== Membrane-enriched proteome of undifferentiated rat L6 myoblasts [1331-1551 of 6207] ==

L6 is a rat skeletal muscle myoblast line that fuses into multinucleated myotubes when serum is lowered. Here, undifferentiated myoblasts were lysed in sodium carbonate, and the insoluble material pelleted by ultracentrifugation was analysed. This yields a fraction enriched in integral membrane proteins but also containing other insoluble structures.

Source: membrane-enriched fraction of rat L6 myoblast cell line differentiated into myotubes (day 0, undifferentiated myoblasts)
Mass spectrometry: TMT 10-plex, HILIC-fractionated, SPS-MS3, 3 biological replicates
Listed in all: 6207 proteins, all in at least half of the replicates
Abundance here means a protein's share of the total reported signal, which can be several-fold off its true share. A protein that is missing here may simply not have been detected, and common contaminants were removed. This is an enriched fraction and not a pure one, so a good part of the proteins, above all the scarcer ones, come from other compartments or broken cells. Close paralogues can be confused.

General transcription factor 3C polypeptide 1 (Gtf3c1) [Q63505]: 0.018%; Peroxisomal membrane protein PEX14 (Pex14) [Q642G4]: 0.018%; Dihydroxyacetone phosphate acyltransferase (Gnpat) [Q9ES71]: 0.018%; Very-long-chain 3-oxoacyl-CoA reductase (Hsd17b12) [Q6P7R8]: 0.018%; Protein Ncapg (Ncapg) [D3ZD72]: 0.018%; Isoform of O35094, Mitochondrial import inner membrane translocase subunit TIM44 (Timm44) [G3V640]: 0.018%; Isoform of P85970, Actin related protein 2/3 complex, subunit 2 (Predicted), isoform CRA_a (Arpc2) [A0A0G2K9A2]: 0.018%; Coiled-coil domain-containing protein 22 (Ccdc22) [P86182]: 0.018%; Protein Dnajb14 (Dnajb14) [A0A0G2JTM9]: 0.018%; ATP-dependent RNA helicase DDX39A (Ddx39a) [Q5U216]: 0.018%.
Protein Skiv2l (Skiv2l) [A0A0G2QC02]: 0.018%; Ras-related protein Ral-B (Ralb) [P36860]: 0.018%; Isoform of Q8K1P9, Fatty acid desaturase 3 (Fads3) [R4HD46]: 0.018%; DnaJ (Hsp40) homolog, subfamily C, member 9 (Predicted) (Dnajc9) [A8QIC3]: 0.018%; Protein Scamp2 (Scamp2) [Q5U2U4]: 0.018%; Isoform of P97849, Long-chain fatty acid transport protein 1 (Slc27a1) [Q6GMM8]: 0.018%; Alpha-mannosidase (Man2b1) [Q6P762]: 0.018%; Protein Ttc37 (Ttc37) [D3ZL50]: 0.018%; Isoform of A0A0G2JYE0, Atxn2l protein (Atxn2l) [B3DMA1]: 0.018%; Protein Tapbp (Tapbp) [Q99JC6]: 0.018%.
Protein Ccar2 (Ccar2) [F1LM55]: 0.018%; Semaphorin-3A (Sema3a) [Q63548]: 0.018%; Isoform of P11661, NADH-ubiquinone oxidoreductase chain 5 (Mt-nd5) [Q8SEZ0]: 0.018%; WD repeat-containing protein 1 (Wdr1) [Q5RKI0]: 0.018%; Isoform of Q568Z4, Signal peptidase complex subunit 3 (Spcs3) [D3ZF12]: 0.018%; Regulator of microtubule dynamics protein 3 (Rmdn3) [Q66H15]: 0.018%; Protein Wdfy3 (Wdfy3) [A0A0G2K9M4]: 0.018%; Isoform of Q01728, Sodium/calcium exchanger 1 (Slc8a1) [R9PXX8]: 0.018%; Methyl-CpG-binding protein 2 (Mecp2) [Q00566]: 0.018%; Protein Pcdh18 (Pcdh18) [F7EKI5]: 0.018%.
Endothelin-converting enzyme 1 (Ece1) [P42893]: 0.018%; Dehydrogenase/reductase SDR family member 7B (Dhrs7b) [Q5RJY4]: 0.018%; Protein Arhgap23 (Arhgap23) [F1M2D4]: 0.018%; Proteasome (Prosome, macropain) 26S subunit, non-ATPase, 12 (Psmd12) [Q5XIC6]: 0.018%; 60S acidic ribosomal protein P2 (Rp2) [A0A0G2JUM3]: 0.018%; 26S proteasome non-ATPase regulatory subunit 2 (Psmd2) [Q4FZT9]: 0.018%; Protein Sec61b (Sec61b) [B2RZD1]: 0.018%; Sushi repeat-containing protein SRPX (Srpx) [Q63769]: 0.018%; Inosine-5'-monophosphate dehydrogenase 2 (Impdh2) [E9PU28]: 0.018%; Protein Sec24d (Sec24d) [G3V9S9]: 0.018%.
Protein Smchd1 (Smchd1) [D4AAG8]: 0.018%; N-terminal kinase-like protein (Scyl1) [Q5M9F8]: 0.018%; Mitogen-activated protein kinase 3 (Mapk3) [P21708]: 0.018%; Protein Niban 2 (Niban2) [B4F7E8]: 0.018%; Phosphatase and actin regulator (Phactr4) [M0R7T1]: 0.018%; Leucine-rich repeat transmembrane protein FLRT2 (Flrt2) [D3ZTV3]: 0.018%; Peroxisomal biogenesis factor 3 (Pex3) [Q9JJK4]: 0.018%; LOC685144 protein (Sec24c) [B5DEG8]: 0.018%; Eukaryotic initiation factor 4A-III (Eif4a3) [Q3B8Q2]: 0.018%; Trifunctional enzyme subunit beta, mitochondrial (Hadhb) [Q60587]: 0.018%.
Isoform of P62850, 40S ribosomal protein S24 (Rps24) [A0A096MIU7]: 0.018%; Isoform of Q62871, Cytoplasmic dynein 1 intermediate chain 2 (Dync1i2) [Q6AZ35]: 0.018%; CD248 antigen, endosialin (Predicted) (Cd248) [D3ZN06]: 0.018%; GTPase KRas (Kras) [P08644]: 0.018%; Zinc transporter SLC39A7 (Slc39a7) [Q6MGB4]: 0.018%; Lysophospholipid acyltransferase 5 (Lpcat3) [Q5FVN0]: 0.018%; Isoform of A0A0G2K0W3, Protein tweety homolog (Ttyh3) [D4A383]: 0.018%; Protein diaphanous homolog 1 (Diaph1) [F1M775]: 0.018%; Pre-mRNA-splicing factor SYF1 (Xab2) [Q99PK0]: 0.018%; Isoform of Q5BJW9, DnaJ homolog subfamily C member 25 (Dnajc25) [F1LQT0]: 0.018%.
Proteasome subunit alpha type-2 (Psma2) [P17220]: 0.018%; Protein Sf3a1 (Sf3a1) [D3ZQM0]: 0.018%; Glycosyltransferase 25 domain containing 1 (Colgalt1) [B1H282]: 0.018%; Protein Cog1 (Cog1) [F1LND1]: 0.018%; Protein Smc6 (Smc6) [D4AB26]: 0.018%; Isoform of Q505J9, ATPase family AAA domain-containing protein 1 (Atad1) [A0A0H2UHI7]: 0.018%; Mitochondrial import receptor subunit TOM20 homolog (Tomm20) [Q62760]: 0.017%; Protein Ube4b (Ube4b) [F1M8V2]: 0.017%; Protein LOC100911959 (Usp5) [D3ZVQ0]: 0.017%; Protein LOC100362432 (LOC100362432) [Q5XIW0]: 0.017%.
Isoform of Q5U2P5, Protein C2cd2l (C2cd2l) [A0A0G2K2V4]: 0.017%; Protein Aimp1 (Aimp1) [Q4G079]: 0.017%; Protein Akap17a (Akap17a) [F1MAF2]: 0.017%; DnaJ homolog subfamily A member 1 (Dnaja1) [P63036]: 0.017%; Protein Nup160 (Nup160) [D3ZBL6]: 0.017%; Prolyl endopeptidase (Prep) [O70196]: 0.017%; Receptor expression-enhancing protein (Reep3) [D4A0H1]: 0.017%; Protein Uba2 (Uba2) [F1LS72]: 0.017%; Rab3 GTPase-activating protein non-catalytic subunit (Rab3gap2) [Q5U1Z0]: 0.017%; Methyltransferase like 7A (Mettl7a) [Q3KRE2]: 0.017%.
Proliferation-associated protein 2G4 (Pa2g4) [Q6AYD3]: 0.017%; Dihydrolipoyllysine-residue acetyltransferase component of pyruvate dehydrogenase complex, mitochondrial (Dlat) [P08461]: 0.017%; Protein Tmem194 (Tmem194) [M0R7R7]: 0.017%; Protein Rexo4 (Rexo4) [B1WBN4]: 0.017%; Protein Tmem87a (Tmem87a) [D4A017]: 0.017%; Mitochondrial antiviral-signaling protein (Mavs) [Q66HG9]: 0.017%; Protein Plxnb1 (Plxnb1) [D3ZDX5]: 0.017%; Bifunctional heparan sulfate N-deacetylase/N-sulfotransferase 1 (Ndst1) [Q02353]: 0.017%; Isoform of P97700, Mitochondrial 2-oxoglutarate/malate carrier protein (Slc25a11) [G3V6H5]: 0.017%; Protein Synpo2l (Synpo2l) [D3ZZ68]: 0.017%.
High mobility group protein HMG-I/HMG-Y (Hmga1) [Q8K585]: 0.017%; Proteasome subunit beta type-3 (Psmb3) [P40112]: 0.017%; eIF5-mimic protein 1 (Bzw2) [Q9WTT7]: 0.017%; Ufm1-specific protease 2 (Ufsp2) [Q5XIB4]: 0.017%; Protein Dip2b (Dip2b) [A0A0G2JY22]: 0.017%; Protein Nom1 (Nom1) [M0R6J5]: 0.017%; Isoform of O08874, Serine/threonine-protein kinase N2 (Pkn2) [F1LPA4]: 0.017%; DNA repair nuclease/redox regulator APEX1 (Apex1) [P43138]: 0.017%; CD48 antigen (Cd48) [P10252]: 0.017%; 26S proteasome non-ATPase regulatory subunit 13 (Psmd13) [B0BN93]: 0.017%.
Protein Pcnxl3 (Pcnxl3) [D3ZSQ1]: 0.017%; FAM20A, golgi associated secretory pathway pseudokinase (Fam20a) [I7LRF5]: 0.017%; Adenylosuccinate lyase (Adsl) [D3ZW08]: 0.017%; Isoform of D4ABY2, Coatomer subunit gamma (Copg2) [A0A0H2UHV9]: 0.017%; NADH dehydrogenase (Ubiquinone) Fe-S protein 7 (Ndufs7) [Q5RJN0]: 0.017%; Protein Vasn (Vasn) [D3ZAE6]: 0.017%; Isoform of O88496, Gamma-glutamyl carboxylase (Ggcx) [B5DEF3]: 0.017%; Isoform of Q5PQM0, Transmembrane protein 168 (Tmem168) [A0A096MIS5]: 0.017%; Protein NEWGENE_1564769 (Heatr1) [D3ZL86]: 0.017%; Sterol regulatory element-binding protein cleavage-activating protein (Scap) [A2RRU4]: 0.017%.
Aspartyl aminopeptidase (Dnpep) [Q4V8H5]: 0.017%; Perilipin (Plin3) [M0RA08]: 0.017%; Protein Cnnm3 (Cnnm3) [D4ACK7]: 0.017%; Isoform of P58366, Progressive ankylosis protein homolog (Ankh) [F1LN34]: 0.017%; Isoform of Q0VGK4, Glycerophosphodiester phosphodiesterase domain-containing protein 1 (Gdpd1) [A0A0G2K8E7]: 0.017%; Protein LOC100910557 (Tmem115) [D3ZE59]: 0.017%; Protein Tapt1 (Tapt1) [D4A533]: 0.017%; Proteasome subunit beta type (rCG_63409) [A0A0G2JSL0]: 0.017%; Isoform of P55260, Annexin (Anxa4) [Q5U362]: 0.017%; Bifunctional phosphoribosylaminoimidazole carboxylase/phosphoribosylaminoimidazole succinocarboxamide synthetase (Paics) [P51583]: 0.017%.
Protein RGD1564420 (RGD1564420) [F1M1B3]: 0.017%; Large ribosomal subunit protein uL15 (Rpl27a) [P18445]: 0.017%; Protein Ube2j1 (Ube2j1) [D4ABY4]: 0.017%; C1GALT1-specific chaperone 1 (C1galt1c1) [Q499P3]: 0.017%; Membrane-bound transcription factor site-1 protease (Mbtps1) [Q9WTZ3]: 0.017%; Translation initiation factor eIF2B subunit delta (Eif2b4) [Q63186]: 0.017%; cAMP-dependent protein kinase catalytic subunit beta (Prkacb) [P68182]: 0.017%; Torsin-1A-interacting protein 2 (Tor1aip2) [Q6P752]: 0.017%; Isoform of Q5XXR3, Rho guanine nucleotide exchange factor 6 (Arhgef6) [D3ZWQ8]: 0.017%; Small ubiquitin-related modifier (Sumo2l) [F1LN30]: 0.017%.
Eukaryotic translation initiation factor 3 subunit G (Eif3g) [Q5RK09]: 0.017%; Protein Las1l (Las1l) [F7FJR8]: 0.017%; Protein Ubr2 (Ubr2) [D4A9U6]: 0.017%; Major prion protein (Prnp) [P13852]: 0.017%; Protein Erlec1 (Erlec1) [D3ZF97]: 0.016%; Isoform of Q99N37, Rho GTPase-activating protein 17 (Arhgap17) [F1M6X7]: 0.016%; Protein Trove2 (Trove2) [D3ZRN5]: 0.016%; BAR/IMD domain-containing adapter protein 2-like 1 (Baiap2l1) [Q3KR97]: 0.016%; Chloride intracellular channel protein 1 (Clic1) [Q6MG61]: 0.016%; Hsp90 co-chaperone Cdc37 (Cdc37) [Q63692]: 0.016%.
Isoform of Q8CHI9, Sulfotransferase (Chst15) [G3V838]: 0.016%; Isoform of O88984, Nuclear RNA export factor 1 (Nxf1) [F1MA52]: 0.016%; G protein-coupled receptor, family C, group 5, member A (Gprc5a) [A1A5R2]: 0.016%; Protein Rspry1 (Rspry1) [A0A0G2K1G4]: 0.016%; Protein Sec14l1 (Sec14l1) [D3ZKG3]: 0.016%; Isoform of P97564, Glycerol-3-phosphate acyltransferase 1, mitochondrial (Gpam) [A0A0G2K2U7]: 0.016%; Dynamin-1-like protein (Dnm1l) [O35303]: 0.016%; Protein C-mannosyl-transferase DPY19L1 (Dpy19l1) [D4AD75]: 0.016%; LEM domain containing 2 (Lemd2) [Q4KM57]: 0.016%; Protein Abcf2 (Abcf2) [A0A096MIV5]: 0.016%.
Superoxide dismutase [Cu-Zn] (Sod1) [P07632]: 0.016%; Peroxisomal biogenesis factor 11 beta (Pex11b) [Q4KM24]: 0.016%; Protein Iars2 (Iars2) [A0A0G2K261]: 0.016%; Protein Amfr (Amfr) [A0A0G2K437]: 0.016%; Isoform of O54874, Non-specific serine/threonine protein kinase (Cdc42bpa) [G3V6C9]: 0.016%; Protein Cisd2 (Cisd2) [D4AAE9]: 0.016%; Protein Myo6 (Myo6) [D4A5I9]: 0.016%; Protein Npc1 (Npc1) [G3V7K5]: 0.016%; Ras-related protein Rab-21 (Rab21) [Q6AXT5]: 0.016%; GMP synthase [glutamine-hydrolyzing] (Gmps) [Q4V7C6]: 0.016%.
Protein FAM210A (Fam210a) [Q5XIJ4]: 0.016%; Polymerase (DNA-directed), delta interacting protein 3 (Predicted), isoform CRA_a (Poldip3) [D4A2B0]: 0.016%; Large ribosomal subunit protein uL13 (Rpl13a) [P35427]: 0.016%; Component of oligomeric golgi complex 4 (Predicted) (Cog4) [D3ZZM3]: 0.016%; Protein Mgst3 (Mgst3) [D4ADS4]: 0.016%; Isoform of Q5PPN7, Coiled-coil domain-containing protein 51 (Ccdc51) [A0A0G2JXH2]: 0.016%; Protein Pck2 (Pck2) [F1LQJ7]: 0.016%; Phosphoserine aminotransferase (Psat1) [A0A0G2K931]: 0.016%; Selenoprotein K (Selenok) [P59798]: 0.016%; Isoform of P19132, Ferritin (Fth1) [Q66HI5]: 0.016%.
Protein Msh6 (Msh6) [D4A0U9]: 0.016%; Protein Elmod2 (Elmod2) [D3ZNV6]: 0.016%; Myelin protein zero-like protein 1 (Mpzl1) [Q6AYT8]: 0.016%; Cytochrome c oxidase subunit 5A, mitochondrial (Cox5a) [P11240]: 0.016%; Mucolipin 1 (Predicted), isoform CRA_a (Mcoln1) [D3ZRF9]: 0.016%; Calcium load-activated calcium channel (Tmco1) [Q5I0H4]: 0.016%; Protein Cebpz (Cebpz) [D3ZNU1]: 0.016%; Protein Tcerg1 (Tcerg1) [D3ZTL0]: 0.016%; Fumarate hydratase, mitochondrial (Fh) [P14408]: 0.016%; Isoform of P34067, Proteasome subunit beta type (Psmb4) [G3V8U9]: 0.016%.
5'-nucleotidase (Nt5c3a) [B2GUX5]: 0.016%; Cytochrome P450 2D4 (Cyp2d4) [Q64680]: 0.016%; Microtubule-associated protein 1S (Map1s) [P0C5W1]: 0.016%; LIM and SH3 domain protein 1 (Lasp1) [Q99MZ8]: 0.016%; Palmitoyltransferase (Zdhhc20) [E9PT74]: 0.016%; Insulin-degrading enzyme (Ide) [P35559]: 0.016%; Protein Snx13 (Snx13) [A0A0G2JUH8]: 0.016%; Isoform of Q7TP48, Adipocyte plasma membrane-associated protein (Apmap) [A0A0G2K6G2]: 0.016%; Isoform of Q63358, Unconventional myosin-IXb (Myo9b) [A0A0G2JYG5]: 0.016%; Calcineurin B homologous protein 1 (Chp1) [P61023]: 0.016%.
Palmitoyltransferase ZDHHC3 (Zdhhc3) [Q2TGK3]: 0.016%; Pyrroline-5-carboxylate reductase 2 (Pycr2) [Q6AY23]: 0.016%; Protein Prkcsh (Prkcsh) [B1WC34]: 0.016%; Isoform of P41565, Isocitrate dehydrogenase (Idh3g) [Q5XIJ3]: 0.016%; Neurofibromin (Nf1) [P97526]: 0.016%; Isoform of Q66HL2, Cortactin, isoform CRA_c (Cttn) [D3ZGE6]: 0.016%; Protein Rab32 (Rab32) [D4AEG2]: 0.016%; Isoform of Q5RKL5, Metalloreductase STEAP3 (Steap3) [A0A0H2UI26]: 0.016%; Protein Psme4 (Psme4) [A0A0G2KAX0]: 0.016%; Phosphoglycerate mutase 1 (Pgam1) [P25113]: 0.016%.
Isoform of Q6P7B9, Protein LOC100912469 (Scd2) [M0RDU8]: 0.016%; Isoform of A0A0G2JT64, Protein Akr1b8 (Akr1b8) [G3V786]: 0.016%; Protein Zfpl1 (Zfpl1) [M0RCA3]: 0.016%; Isoform of P56558, O-linked N-acetylglucosamine (GlcNAc) transferase (UDP-N-acetylglucosamine:polypeptide-N-acetylglucosaminyl transferase), isoform CRA_a (Ogt) [A0A0G2K3V4]: 0.016%; Spastin (Spast) [B2RYN7]: 0.016%; Protein Praf2 (Praf2) [A0A0G2JTX2]: 0.016%; Protein Lrch4 (Lrch4) [E9PSW6]: 0.016%; Protein Slc30a6 (Slc30a6) [B2RZA8]: 0.016%; Histone deacetylase 1 (Hdac1) [Q4QQW4]: 0.016%; Phosphatidylinositol 4-kinase alpha (Pi4ka) [O08662]: 0.016%.
Protein Naglu (Naglu) [D3ZZL3]: 0.016%; Isoform of Q641Y0, Dolichyl-diphosphooligosaccharide--protein glycosyltransferase 48 kDa subunit (Ddost) [F1LM69]: 0.016%; Kinesin-like protein (Kif4a) [E9PSJ3]: 0.016%; Protein Stom (Stom) [Q5XI04]: 0.016%; Pre-mRNA-processing factor 19 (Prpf19) [Q9JMJ4]: 0.016%; Isoform of P54275, DNA mismatch repair protein Msh2 (Msh2) [B1WBQ7]: 0.016%; Protein Rab2b (Rab2b) [Q3B7V5]: 0.016%; Protein Arhgap5 (Arhgap5) [A0A0G2K7N9]: 0.016%; Protein Zfp512 (Zfp512) [D3ZIF0]: 0.016%; 5'-nucleotidase domain-containing protein 2 (Nt5dc2) [Q6Q0N3]: 0.016%.
Ubiquitin carboxyl-terminal hydrolase 10 (Usp10) [Q3KR59]: 0.016%.